**Folh1 Glutamate carboxypeptidase 2 in Mus musculus**

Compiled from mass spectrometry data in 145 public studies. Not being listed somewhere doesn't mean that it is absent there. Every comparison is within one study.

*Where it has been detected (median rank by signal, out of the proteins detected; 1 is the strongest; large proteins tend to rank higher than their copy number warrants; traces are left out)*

pericytes	no. 290 of 5000 (1 study)
kidney tubules	no. 540 of 6100 (2 studies, 390 to 680)
kidney	no. 750 of 4600 (26 studies, middle half 620 to 1000)
thalamus	no. 1300 of 8800 (1 study)
kidney (Mus musculus with Mouse kidney parvovirus)	no. 680 of 2100 (1 study)
spinal cord	no. 1400 of 5300 (2 studies, 1200 to 1700)
cerebrospinal fluid	no. 900 of 1900 (1 study)
dorsal root ganglion	no. 1900 of 7900 (3 studies, 810 to 3000)
glomerulus	no. 1400 of 4100 (4 studies, 1000 to 2400)
kidney cortex	no. 890 of 1700 (2 studies, 670 to 1100)
cortex	no. 1900 of 6700 (1 study)
epididymal white adipose tissue	no. 1600 of 4800 (3 studies, 1400 to 2200)
forebrain	no. 2300 of 7600 (1 study)
hypothalamus	no. 2100 of 6300 (5 studies, 1200 to 3400)
subcutaneous adipose tissue	no. 2400 of 8700 (1 study)
gonadal white adipocytes	no. 2300 of 7600 (1 study)
abscess interface (Mus musculus with Staphylococcus aureus)	no. 1200 of 2200 (1 study)
visceral adipose tissue	no. 2100 of 6300 (2 studies, 2000 to 2300)
podocytes	no. 1600 of 3500 (1 study)
sperm	no. 2000 of 4700 (2 studies, 1100 to 2800)
brain	no. 2300 of 6000 (24 studies, middle half 1900 to 2800)
neural retina	no. 2400 of 6200 (2 studies, 2100 to 2700)
cerebral cortex	no. 2600 of 6500 (6 studies, 1900 to 3400)
hippocampal neurons	no. 2900 of 8000 (1 study)
corpus callosum	no. 2400 of 5100 (2 studies, 2000 to 2900)
nucleus accumbens	no. 2500 of 5400 (1 study)
astrocytes	no. 2900 of 6800 (2 studies, 2000 to 3800)
cortico-hippocampal neurons	no. 2300 of 4000 (1 study)
aorta	no. 2500 of 4800 (1 study)
retina	no. 2900 of 6100 (5 studies, 1700 to 3500)
subcutaneous white adipose tissue	no. 2900 of 5900 (2 studies, 1800 to 4000)
large intestine	no. 3300 of 7300 (1 study)
hippocampus	no. 2800 of 5300 (19 studies, middle half 2500 to 3100)
glomeruli	no. 3800 of 9700 (1 study)
brown adipose tissue	no. 3200 of 6600 (2 studies, 2500 to 3900)
striatum	no. 3200 of 6500 (5 studies, 2200 to 4100)
cerebellum	no. 2700 of 4500 (4 studies, 1600 to 3800)
microglia	no. 3700 of 8500 (2 studies, 2300 to 5100)
sciatic nerve	no. 3400 of 6800 (2 studies, 3300 to 3600)
cortical cultures (Mus musculus with Human alphaherpesvirus 1)	no. 2700 of 4100 (1 study)
frontal cortex	no. 2800 of 4200 (1 study)
testis	no. 4300 of 9600 (2 studies, 3700 to 4900)
prefrontal cortex	no. 3300 of 5700 (2 studies, 2700 to 3900)
cortical cultures	no. 2900 of 4200 (1 study)
dentate gyrus	no. 3100 of 4700 (1 study)
gonadal adipose tissue	no. 3700 of 6400 (1 study)
thoracic aorta	no. 4100 of 7900 (1 study)
blood myeloid cells	no. 3800 of 6000 (1 study)
stomach	no. 4400 of 7100 (1 study)
kidney glomerulus	no. 4900 of 8800 (1 study)
spleen	no. 4700 of 7400 (2 studies, 3600 to 5700)
lung	no. 4700 of 7400 (2 studies, 4400 to 5100)
spinal cord macrophages	no. 5100 of 8400 (1 study)

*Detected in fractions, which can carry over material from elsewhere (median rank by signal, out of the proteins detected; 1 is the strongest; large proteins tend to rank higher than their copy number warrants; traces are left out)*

kidney, integral membranes	no. 79 of 1700 (1 study)
kidney, extracted fraction	no. 120 of 2300 (1 study)
adipocytes, extracellular vesicles	no. 260 of 1800 (1 study)
brain, membranes	no. 750 of 4300 (2 studies, 670 to 820)
brain and spinal cord, myelin	no. 970 of 4400 (1 study)
retina, membranes	no. 1200 of 4200 (1 study)
cerebral cortex, synaptoneurosomes	no. 1900 of 8600 (1 study)

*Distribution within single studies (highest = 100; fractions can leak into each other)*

kidney 100, brain 44, liver 20
kidney 100
kidney 100, brain 41, liver 26
brain 100, kidney 93, stomach 86, large intestine 84, down to lung 31
dorsal root ganglion 100, dorsal spinal cord 68, sciatic nerve 36
tectum 100, striatum 71, septum 54, cerebellum 40, down to olfactory bulb 27

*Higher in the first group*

aged vs postnatal day 25 — brain of mice — 3.3x (n=3)
4 weeks vs 1 week of age — brain of C57BL/6J mice — 2.5x (n=9)
30% caloric restriction vs ad libitum feeding, both with vehicle — kidney of adult male C57Bl6 mice — 1.8x (n=5)
4 weeks vs 1 week of age — kidney of C57BL/6J mice — 19x (n=10)
methionine-deprived diet vs control diet, both after ischemia-reperfusion injury — kidney of male mice — 1.6x (n=3)

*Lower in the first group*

4 weeks high-fat diet then 4 weeks chow vs 8 weeks regular chow — epididymal visceral white adipose tissue of mice — 47x (n=5)
medium from Atg7 knockout adipocytes vs medium from wild type adipocytes, both on high-fat diet — medium conditioned for 24 h by gonadal white adipose tissue adipocytes from high-fat-diet-fed mice — 2.2x (n=4)
unilateral ureteral obstruction vs sham operation — kidney of adult mice — 3.7x (n=5)
liver-specific Uox knockout vs control — kidney of mice with hepatocyte-specific Uox deletion and control mice — 1.5x (n=6)

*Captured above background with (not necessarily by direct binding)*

photosensitizer compound 2 vs control compound — cerebellum homogenates of 5-week-old mice — 6.5x (n=3)
light irradiation (100 mA) vs no light — biotin-labeled proteins enriched from mouse cerebellum after in vivo photo-proximity labeling with GRID2 nanobody Nb381-DBF and labeling reagent 3 (Hyd-PEG4-dBt) — 2.1x (n=2)

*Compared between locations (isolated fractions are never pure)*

isolated brain endothelial cells vs full brain tissue — Mus musculus — 12x lower (n=4)
kidney vs brain — Mus musculus — 2.3x higher (n=2)
kidney vs brain — Mus musculus — 2.4x higher (n=2)
kidney vs liver, ZT4 — Mus musculus nuclear extract — quantified only in Kidney ZT4 (n=3)
kidney vs liver, ZT10 — Mus musculus nuclear extract — quantified only in Kidney ZT10 (n=3)
liver vs brain — Mus musculus — 2.1x lower (n=2)
liver vs brain — Mus musculus — 1.6x lower (n=2)
lung vs kidney — Mus musculus — quantified only in kidney (n=3)